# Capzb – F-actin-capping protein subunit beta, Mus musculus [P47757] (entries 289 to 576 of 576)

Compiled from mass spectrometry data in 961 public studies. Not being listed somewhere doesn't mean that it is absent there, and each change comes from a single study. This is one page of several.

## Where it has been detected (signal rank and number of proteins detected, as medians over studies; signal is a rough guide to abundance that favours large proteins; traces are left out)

kidney	no. 700 of 4600 (26 studies, middle half 590 to 840)
gastruloids	no. 740 of 5000 (1 study)
muscle satellite cells	no. 540 of 2700 (1 study)
caudate putamen	no. 400 of 1500 (1 study)
aortic arch	no. 460 of 1900 (2 studies, 460 to 470)
LLC cells	no. 800 of 5500 (1 study)
heart left ventricle	no. 540 of 2500 (8 studies, middle half 310 to 930)
astrocytes	no. 900 of 6800 (2 studies, 600 to 1200)
primary hepatocytes	no. 770 of 4900 (2 studies, 570 to 960)
prostate	no. 610 of 3100 (2 studies, 600 to 620)
RIL-175 cells	no. 480 of 1900 (1 study)
brown adipose tissue	no. 720 of 4300 (11 studies, middle half 650 to 790)
lung tumor-derived cells	no. 470 of 1800 (1 study)
cultured hippocampal neurons	no. 750 of 4400 (1 study)
ileum	no. 450 of 1600 (3 studies, 240 to 630)
round spermatids	no. 890 of 6100 (2 studies, 850 to 920)
cardiomyocytes	no. 480 of 1800 (3 studies, 420 to 820)
pulmonary artery smooth muscle cells	no. 540 of 2200 (1 study)
brain interstitial fluid	no. 260 of 510 (1 study)
abscess interface (Mus musculus with Staphylococcus aureus)	no. 540 of 2200 (1 study)
heart infarct border zone	no. 620 of 2900 (1 study)
MC3T3 cells	no. 250 of 480 (1 study)
KP-1 cells	no. 700 of 3600 (1 study)
spermatocytes	no. 990 of 7000 (1 study)
small intestine	no. 920 of 6000 (2 studies, 190 to 1700)
bronchoalveolar lavage fluid	no. 520 of 1900 (2 studies, 490 to 550)
ventral mesencephalon	no. 470 of 1500 (1 study)
8-cell embryo	no. 530 of 1900 (4 studies, 320 to 670)
oocytes and preimplantation embryos	no. 630 of 2600 (1 study)
oocytes	no. 560 of 2000 (8 studies, middle half 460 to 760)
medial forebrain bundle	no. 480 of 1500 (1 study)
liver	no. 850 of 4500 (94 studies, middle half 700 to 970)
pancreatic beta cells	no. 660 of 2700 (2 studies, 550 to 770)
lung endothelial cells	no. 380 of 900 (1 study)
4-cell embryo	no. 530 of 1700 (4 studies, 280 to 690)
2-cell embryo	no. 550 of 1800 (2 studies, 430 to 670)
periodontal ligament	no. 290 of 500 (1 study)
B16-F10 cells	no. 1100 of 7400 (1 study)
1-cell embryo	no. 580 of 2000 (2 studies, 480 to 690)
KPK cells	no. 800 of 3700 (1 study)
sperm	no. 860 of 4200 (3 studies, 290 to 1300)
cornea	no. 430 of 1000 (2 studies, 390 to 460)
hepatocytes	no. 980 of 5300 (4 studies, 740 to 1700)
small mesenteric artery	no. 460 of 1100 (1 study)
MIN6 cells	no. 1000 of 5600 (2 studies, 810 to 1300)
aortic root	no. 710 of 2400 (1 study)
kidney cortex	no. 620 of 1700 (2 studies, 510 to 730)
intestinal villus	no. 480 of 1000 (1 study)
cone photoreceptors	no. 500 of 1100 (1 study)
tendon	no. 840 of 3000 (2 studies, 800 to 870)
lineage-negative bone marrow cells	no. 990 of 4000 (1 study)
morula	no. 780 of 2400 (4 studies, 390 to 920)
ileum (Mus musculus with Schistosoma mansoni)	no. 530 of 1100 (1 study)
urine	no. 410 of 580 (1 study)
middle cerebral artery	no. 560 of 1100 (1 study)
metaphase II oocytes	no. 700 of 1600 (1 study)
trachea	no. 620 of 1300 (1 study)
rod photoreceptors	no. 570 of 1100 (1 study)
cortical projection neurons	no. 660 of 1400 (1 study)
intestinal crypts	no. 1100 of 3800 (2 studies, 1000 to 1200)
cornea (Mus musculus with Homo sapiens)	no. 530 of 830 (1 study)
cardiac endothelial cells	no. 860 of 2100 (1 study)
gonadal white adipose tissue	no. 610 of 1000 (1 study)
EpH4 cells	no. 820 of 1800 (1 study)
blood plasma	no. 740 of 1400 (3 studies, 650 to 900)
flexor digitorum brevis muscle	no. 820 of 1700 (1 study)
peripheral nerve	no. 1100 of 2900 (1 study)
colon enterocytes	no. 800 of 1500 (1 study)
ascites	no. 800 of 1500 (2 studies, 710 to 900)
full-grown oocytes	no. 1200 of 3200 (2 studies, 390 to 2000)
colon crypt stem cells	no. 860 of 1600 (1 study)
cerebrospinal fluid	no. 970 of 1900 (3 studies, 940 to 1100)
colon absorptive progenitor cells	no. 910 of 1600 (1 study)
cecal contents (microbial community with Mus musculus)	no. 1100 of 1800 (1 study)
lacrimal gland	no. 990 of 1500 (1 study)
type II pneumocytes	no. 1000 of 1600 (1 study)
CT26 cells	no. 1200 of 2100 (1 study)
rectus femoris muscle	no. 1400 of 2700 (1 study)
mini-oocytes	no. 3100 of 6000 (1 study)
gonadal white adipocytes	no. 4600 of 7600 (1 study)

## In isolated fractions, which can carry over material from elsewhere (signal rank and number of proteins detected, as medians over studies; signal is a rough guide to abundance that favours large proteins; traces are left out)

T-cell blasts, T-cell immunological synaptosomes	no. 66 of 3300 (1 study)
brain microvessels, microvascular fragments	no. 130 of 9100 (1 study)
MH-S cells, extracellular vesicles	no. 98 of 4300 (1 study)
skeletal muscle, insoluble fraction	no. 73 of 1800 (1 study)
induced regulatory T cells, cell surface	no. 100 of 2400 (1 study)
bone marrow neutrophils, neutrophil extracellular traps	no. 160 of 4600 (1 study)
splenic dendritic cells, plasma membrane	no. 86 of 1400 (1 study)
bone marrow, cytoplasm	no. 200 of 7300 (1 study)
T-cell blasts, exosomes	no. 140 of 3100 (1 study)
bone marrow neutrophils, neutrophil extracellular traps (Mus musculus with SFTS virus)	no. 180 of 4200 (1 study)
brain, synaptoneurosomes	no. 190 of 4300 (1 study)
small intestinal epithelial cells, membranes	no. 230 of 6400 (1 study)
hippocampus, cytosol	no. 260 of 7800 (1 study)
skeletal muscle, myofibrillar fraction	no. 97 of 1100 (1 study)
bone marrow-derived macrophages, culture medium	no. 110 of 1200 (1 study)
E0771 LM2 cells, plasma membrane	no. 190 of 3300 (1 study)
splenic dendritic cells, intracellular compartment	no. 140 of 1500 (1 study)
spinal cord, insoluble fraction	no. 230 of 3800 (1 study)
mesothelial cells, cytosol	no. 240 of 4200 (1 study)
gonadal white adipocytes, culture medium	no. 320 of 6900 (1 study)
lung, nuclear extract	no. 330 of 7400 (1 study)
heart, decellularized extracellular matrix	no. 200 of 2600 (1 study)
cancer-associated fibroblasts, culture medium	no. 230 of 3400 (1 study)
bone marrow c-Kit+ cells, culture medium	no. 130 of 1000 (1 study)
astrocytes, culture medium	no. 240 of 3400 (1 study)
triceps brachii muscle, myofibrillar fraction	no. 89 of 460 (1 study)
T cells, extracellular vesicles	no. 110 of 620 (1 study)
cerebral cortex, cytosol	no. 420 of 8200 (1 study)
embryonic fibroblasts, cytoplasm	no. 200 of 2000 (1 study)
cerebral cortex, synaptosomes	no. 370 of 6400 (2 studies, 280 to 460)
cortical cultures, culture medium (Mus musculus with Human alphaherpesvirus 1)	no. 240 of 2600 (1 study)
cerebral cortex, synaptoneurosomes	no. 340 of 5500 (2 studies, 140 to 550)
striatum, extracellular vesicles	no. 140 of 790 (1 study)
cytotoxic T cells, extracellular vesicles	no. 160 of 1100 (2 studies, 94 to 220)
striatum synaptosomes, synaptosomes	no. 250 of 2500 (1 study)
bone marrow-derived macrophages, extracellular vesicles	no. 140 of 830 (1 study)
bone marrow, membranes	no. 480 of 8500 (1 study)
liver, extracellular matrix	no. 280 of 2800 (1 study)
Renca cells, extracellular vesicles	no. 150 of 840 (1 study)
primary myoblasts, cytoplasm	no. 330 of 3800 (1 study)
dermal microvascular endothelial cells, extracellular vesicles	no. 310 of 3300 (1 study)
GT1-7 cells, mitochondria	no. 320 of 3400 (1 study)
hippocampus, FACS-sorted mossy fiber synaptosomes	no. 270 of 2400 (1 study)
mast cell intracellular traps, secretome	no. 120 of 440 (1 study)
hippocampus, synaptic membranes	no. 300 of 2900 (1 study)
brain endothelial cells, extracellular vesicles	no. 400 of 4900 (1 study)
C2C12 cells, nucleus	no. 430 of 5800 (1 study)
4T1 cells, extracellular vesicles	no. 190 of 1100 (1 study)
small intestinal epithelial cells, cytosol	no. 410 of 4900 (1 study)
hippocampus, synaptosomes	no. 410 of 4800 (5 studies, 210 to 440)
mesothelial cells, membranes	no. 460 of 6000 (1 study)
MC3T3-E1 cells, matrix vesicles	no. 240 of 1600 (1 study)
cytotoxic T cells, culture medium	no. 200 of 1000 (1 study)
C2C12 cells, cytoplasm	no. 520 of 6900 (1 study)
hippocampus, soluble fraction	no. 240 of 1500 (1 study)
hippocampus, P2 membrane fraction	no. 340 of 2900 (1 study)
Melan-a cells, culture medium	no. 190 of 850 (1 study)
liver, post-nuclear supernatant	no. 400 of 3800 (1 study)
SCLC cells, extracellular vesicles	no. 310 of 2300 (1 study)
cortical cultures, culture medium	no. 330 of 2500 (1 study)
cerebral cortex, synaptic fraction	no. 270 of 1700 (1 study)
GT1-7 cells, light organelle pellet	no. 410 of 3500 (1 study)
brain, extracellular vesicles	no. 380 of 2900 (2 studies, 200 to 550)
9091 pancreatic cancer cells, culture medium	no. 370 of 2700 (1 study)
Tm1 cells, culture medium	no. 220 of 940 (1 study)
embryonic fibroblasts, membranes	no. 430 of 3700 (1 study)
embryonic stem cells, cytosol	no. 420 of 3300 (1 study)
spleen, integral membranes	no. 340 of 2200 (1 study)
pancreatic cancer cell lines, culture medium	no. 190 of 650 (1 study)
synaptosomes	no. 350 of 2300 (2 studies, 320 to 390)
iKras PDAC cells, OOPS organic phase	no. 380 of 2600 (1 study)
heart left ventricle, soluble fraction	no. 460 of 3800 (1 study)
pancreatic cancer cells, culture medium	no. 400 of 2800 (1 study)
pancreas, extracellular matrix-enriched fraction	no. 280 of 1200 (1 study)
striatum, synaptosomes	no. 710 of 7800 (1 study)
embryonic stem cells, nucleus	no. 520 of 4200 (3 studies, 360 to 930)
bone marrow-derived macrophages, phagosomes	no. 370 of 2100 (1 study)
inferior colliculus, synaptosome-enriched P2 fraction	no. 560 of 4700 (1 study)
fibroblasts, culture medium	no. 360 of 1900 (2 studies, 300 to 420)
cerebellum, synaptic membranes	no. 460 of 3000 (1 study)
dental epithelium, nucleus	no. 380 of 2000 (1 study)
striatum, crude synaptosomes	no. 240 of 830 (1 study)
bone marrow-derived dendritic cells, phagosomes	no. 400 of 2300 (1 study)
hepatic stellate cells, membranes	no. 540 of 3900 (1 study)
brain, synaptosomes	no. 370 of 1800 (1 study)
lung, extracellular vesicles	no. 450 of 2600 (1 study)
hepatic stellate cells, cytosol	no. 500 of 3100 (1 study)
brain, mitochondria	no. 470 of 2700 (2 studies, 450 to 480)
liver, cytoplasm	no. 740 of 6600 (1 study)
stem cells, chromatin	no. 620 of 4300 (1 study)
prefrontal cortex, synaptic membranes	no. 520 of 3100 (1 study)
macrophages, ribosomes	no. 360 of 1400 (1 study)
striatum, synaptic membranes	no. 510 of 2700 (2 studies, 500 to 520)
brain endothelial cells, culture medium	no. 450 of 2000 (1 study)
brown adipose tissue, mitochondria	no. 660 of 4300 (1 study)
neocortex, 80S ribosomes	no. 490 of 2200 (1 study)
iKras PDAC cells, RNA-bound proteins (OOPS interface)	no. 490 of 2200 (1 study)
lung, integral membranes	no. 490 of 2200 (1 study)
J774 macrophages, light membranes	no. 590 of 3100 (1 study)
B16-F10 cells, protein aggregates	no. 390 of 1400 (1 study)
early differentiated embryonic stem cells, chromatin	no. 690 of 4200 (1 study)
liver, extracellular vesicles	no. 400 of 1400 (1 study)
8661 pancreatic cancer cells, culture medium	no. 560 of 2600 (1 study)
Engelbreth-Holm-Swarm sarcoma, extracellular matrix	no. 450 of 1600 (1 study)
heart, mitochondria	no. 560 of 2500 (2 studies, 360 to 760)
liver, nuclear extract	no. 920 of 6500 (1 study)
skeletal muscle, soluble fraction	no. 630 of 3100 (1 study)
tail tendon, soluble fraction	no. 580 of 2600 (1 study)
epiblast stem cells, chromatin	no. 760 of 4000 (1 study)
lung, insoluble fraction	no. 550 of 2000 (1 study)
brain, synaptic vesicles	no. 690 of 3100 (1 study)
embryonic stem cells, mitotic chromosomes	no. 700 of 3100 (1 study)
intestinal organoids, mitochondria	no. 690 of 2700 (1 study)
primary hepatocytes, culture medium	no. 710 of 2900 (1 study)
retina photoreceptor segments, photoreceptor segments	no. 740 of 3000 (1 study)
retina, membranes	no. 870 of 4200 (1 study)
embryonic stem cells, chromatin	no. 1100 of 6100 (2 studies, 780 to 1300)
heart, membranes	no. 950 of 4900 (1 study)
retina outer nuclear layer, outer nuclear layer	no. 790 of 3200 (1 study)
frontal cortex, synaptosomes	no. 770 of 3000 (1 study)
kidney, nuclear extract	no. 1300 of 7200 (1 study)
brain and spinal cord, myelin	no. 1000 of 4400 (1 study)
liver, membranes	no. 910 of 3500 (1 study)
embryonic stem cells, nuclear extract	no. 890 of 3200 (2 studies, 670 to 1100)
cortical neuron neurites, neurites	no. 1100 of 4500 (1 study)
cortical neuron soma, soma	no. 1300 of 5800 (1 study)
pancreas, soluble fraction	no. 1200 of 4000 (1 study)

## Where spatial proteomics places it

actin cytoskeleton	kidney, liver, tibialis anterior muscle
cytosol	RAW264.7 cells

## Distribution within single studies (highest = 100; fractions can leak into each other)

spleen 100, thymus 80, lung 65, kidney 11
skeletal muscle 100, muscle-tendon junction 85, tendon 21
cultured microglia 100, microglia 68, BV-2 cells 38
skeletal muscle 100, spleen 37, bone marrow 37, heart 36, down to small intestine 6
paw skin 100, dorsal spinal cord 89, dorsal root ganglion 77, sciatic nerve 37
fractions of neural stem cells: cytosol 100, whole 57, nucleus 38
fractions of 4T1 cells: blebbisomes 100, motile vesicles 71, large extracellular vesicles 54, 2800 g pellet 49, down to small extracellular vesicles 29

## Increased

12 days after Trypanosoma brucei brucei infection vs before infection, in haptoglobin-knockout mice, in blood plasma of haptoglobin-knockout mice: 2× (n=3)
PGN4.9 nanoadjuvant vs no nanoadjuvant, in IL-4-polarised macrophages, in bone marrow-derived macrophages from C57BL/6 mice differentiated in culture with M-CSF: 1.9× (n=3)
LPS (48 h) vs unchallenged, wild type mice, in bronchoalveolar lavage fluid of mice: 2.5×
LPS (48 h) vs unchallenged, mannose receptor knockout mice, in bronchoalveolar lavage fluid of mice: 2.9×
wild-type C. rodentium-attached cells (6 dpi) vs uninfected, in EpCAM+ colonic epithelial cells sorted from distal colon of C57BL/6 mice: 1.5× (n=3)
C. rodentium-attached vs non-attached cells, wild-type infection at 6 dpi, in EpCAM+ colonic epithelial cells sorted from distal colon of C57BL/6 mice: 1.4× (n=3)
medium from Atg7 knockout adipocytes vs medium from wild type adipocytes, both on high-fat diet, in medium conditioned for 24 h by gonadal white adipose tissue adipocytes from high-fat-diet-fed mice: 1.6× (n=4)
day 4 neutrophils vs day 0 progenitors, control cells, in neutrophils differentiated from mouse Hoxb8 cells for 4 days vs mouse Hoxb8 cell-derived progenitors, before differentiation: 1.8× (n=3)
unilateral ureteral obstruction vs sham operation, in kidney of adult mice: 1.9× (n=5)
NRF1 knockout vs control, in liver of adult C57BL/6 mice: 1.9× (n=12)
IgE and IL-4 vs untreated, in cultured primary mouse mast cells: 1.8× (n=4)
IgE, IL-4 and IL-33 vs untreated, in cultured primary mouse mast cells: 1.6× (n=4)
postnatal day 15 vs day 10, in oocytes isolated from mouse ovaries: 1.8× (n=6)
24 h 2D culture of primary hepatocytes vs whole liver, in primary hepatocytes isolated from liver of adult male C57BL/6NTac mice and 2D-cultured vs liver of adult male C57BL/6NTac mice: 3.5× (n=8)
IFN-γ activation vs resting, in phagosomes isolated from RAW264.7 mouse macrophages: 2.4× (n=3)
imiquimod with vehicle gel vs vehicle gel only, in back skin of adult mice: 1.5× (n=6)
4 weeks vs 1 week of age, in spleen of C57BL/6J mice: 1.7× (n=10)

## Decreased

anti-CD40 + IL-4 (40 h) vs naive, in B cells purified from lymph nodes of adult C57BL/6 mice: 1.8× (n=3)
anti-IgM (40 h) vs naive, in B cells purified from lymph nodes of adult C57BL/6 mice: 1.6× (n=3)
anti-IgM + anti-CD40 (40 h) vs naive, in B cells purified from lymph nodes of adult C57BL/6 mice: 1.9× (n=3)
anti-IgM + anti-CD40 + IL-4 (40 h) vs naive, in B cells purified from lymph nodes of adult C57BL/6 mice: 2× (n=3)
anti-IgM + IL-4 (40 h) vs naive, in B cells purified from lymph nodes of adult C57BL/6 mice: 1.9× (n=3)
CD3/CD28 stimulation for 48 h vs not stimulated, Foxk1 knockout, in CD8+ T cells from wild-type mice: 2.1× (n=4)
neonatal vs normal-hearing adult, in cochleae of male BALB/c mice vs cochleae of adult male BALB/c mice: 1.6× (n=3)
COX10 knockout vs wild type, in gastrocnemius muscle of adult male mice: 2.4× (n=3)
type 2 diabetes (DMSO vehicle) vs healthy control, in hippocampus of adult mice: 3.7× (n=4)
DEN-induced tumor vs saline-treated liver, in mitochondria isolated from liver of adult C3H/HeJ mice: 1.9× (n=8)
DEN-induced tumor vs nontumor tissue of DEN-treated mice, in mitochondria isolated from liver of adult C3H/HeJ mice: 1.6× (n=9)
Ba-EVs (periodontitis model) vs control EVs, in extracellular vesicles from mouse macrophage cultures: 1.3× (n=3)
4F mini-oocytes (day 21) vs in vivo fully grown oocytes, in oocyte-like cells (mini-oocytes) induced in culture from mouse embryonic stem cells vs fully grown oocytes collected from ovaries of mice: 1.9× (n=3)
8F mini-oocytes (day 21) vs in vivo fully grown oocytes, in oocyte-like cells (mini-oocytes) induced in culture from mouse embryonic stem cells vs fully grown oocytes collected from ovaries of mice: 1.8× (n=3)
24 h activation with anti-CD3/CD28 vs resting, young mice, in naive CD4+ T cells purified from spleens of mice: 1.5× (n=3)

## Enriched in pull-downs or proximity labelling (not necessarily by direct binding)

Nex-TurboID vs wild type without TurboID, in streptavidin pull-downs of biotinylated proteins from brain of adult mice: 2.5× (n=3)
anti-mVenus IP of CPEB1 (T171A, S177A)-mVenus vs IgG control IP, in immunoprecipitates from mouse C2C12 myoblasts transfected with CPEB1 (T171A, S177A)-mVenus: quantified only in Mutant CPEB1 IP (n=2)
Cbl-OST pull-down vs wild-type untagged control, unstimulated, in Strep-Tactin pull-downs from short-term expanded primary mouse CD4+ T cells: 16× (n=3)
PI(3,4,5)P3 beads vs control beads, in PIP-bead pull-downs from mouse CD4+ T cells: 5.9× (n=2)
PI(4,5)P2 beads vs control beads, in PIP-bead pull-downs from mouse CD4+ T cells: 3.9× (n=2)
TUBA4A pull-down vs GFP alone, in affinity pull-downs from cultured mouse cells: 2.2× (n=8)
alpha-adducin pull-down vs control IgG, in co-immunoprecipitates from cultured mouse hippocampal neurons (DIV 20): quantified only in adducin bait (n=2)
3XFLAG-YAP pull-down vs 3XFLAG-Ruby pull-down, in anti-FLAG pull-downs from conditionally immortalized mouse podocytes (hsMPs) expressing 3XFLAG-tagged protein: quantified only in YAP bait (n=5)
3XFLAG-TAZ pull-down vs 3XFLAG-Ruby pull-down, in anti-FLAG pull-downs from conditionally immortalized mouse podocytes (hsMPs) expressing 3XFLAG-tagged protein: quantified only in TAZ bait (n=5)
double-stranded ISD vs single-stranded ISD DNA, in nucleic acid affinity pull-downs from lysates of mouse RAW 264.7 macrophages: 7.4× (n=4)
CD5 pull-down from wild-type vs Cd5-knockout thymocytes, both pervanadate for 1 min, in anti-CD5 pull-downs from mouse thymocytes: 2× (n=3)

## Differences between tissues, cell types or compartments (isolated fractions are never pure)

big EVs vs small EVs, in Mus musculus 4T1 cells: 7.4× higher (n=3)
MoVes vs small EVs, in extracellular vesicles from mouse 4T1 breast cancer cells: 2.7× higher (n=3)
cerebellum vs hippocampus, males, in Mus musculus synaptic membranes: 1.5× lower (n=4)
GFP-positive interneurons vs GFP-negative cells, both from sham mice, in Mus musculus: 1.9× lower (n=6)
kidney vs brain, in Mus musculus: 1.4× lower (n=2)
kidney vs brain, in Mus musculus: 1.6× lower (n=2)
abscess vs cortex, 4 days post infection, in Mus musculus: 2.5× higher (n=3)
liver vs brain, in Mus musculus: 1.5× lower (n=2)
lung vs kidney, in Mus musculus: 5× higher (n=3)
lung vs liver, in Mus musculus membranes: 5.1× higher (n=3)
lung vs liver, ZT7, in Mus musculus nuclear extract: 2.6× higher (n=3)
lung vs liver, ZT10, in Mus musculus nuclear extract: 2.1× higher (n=3)
mesangial cells vs endothelial cells, in Mus musculus: 1.5× higher (n=5)
nucleus vs cytosol, in mouse neural stem cells: 2.6× lower (n=4)
podocytes vs endothelial cells, in Mus musculus: 1.7× higher (n=5)
type IIb vs type I fibers, in myosin-heavy-chain-immunolabeled, laser-microdissected skeletal muscle fibers from soleus and tibialis anterior of wild-type mice: 2.1× higher (n=15)
type IIx vs type IIb fibers, in myosin-heavy-chain-immunolabeled, laser-microdissected skeletal muscle fibers from soleus and tibialis anterior of wild-type mice: 1.6× lower (n=13)
TIS vs parental cell lysate, in Mus musculus T-cell blasts: 7× higher (n=3)
exosomes vs parental cell lysate, in Mus musculus T-cell blasts: 4.3× higher (n=3)
TIS vs parental cell lysate, in Mus musculus T-cell blasts: 7.4× higher (n=3)
exosomes vs parental cell lysate, in Mus musculus T-cell blasts: 2.9× higher (n=3)
tendon vs central muscle, in soleus muscle of mice, dissected into parts: 4.8× lower (n=4)
tendon vs muscle-tendon junction, in soleus muscle of mice, dissected into parts: 4.2× lower (n=4)

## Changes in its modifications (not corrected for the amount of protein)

S263 phosphorylation (P47757): JAK2 V617F vs wild-type JAK2, both untreated, in mouse Ba/F3 pro-B cells expressing JAK2: quantified only in V617F untreated (n=4)
S263 phosphorylation (P47757): ruxolitinib and EPO vs EPO alone, wild-type JAK2, in mouse Ba/F3 pro-B cells expressing JAK2: 3.6× lower (n=4)
S263 phosphorylation (P47757): enalapril and metoprolol vs saline, in sham-operated mice, in left ventricle tissue of adult mice: 2.4× lower (n=6)
S263 phosphorylation (P47757): day 3 vs day 1 after plating, Erk1 R84H, in mouse NIH3T3 cell clones stably expressing human Erk1: 6.5× lower (n=3)
Y232 phosphotyrosine (P47757): Fgfr2 lacking exon 18 vs full-length Fgfr2, in mouse NMuMG mammary epithelial cells stably expressing the indicated construct: quantified only in Fgfr2-dE18 (n=3)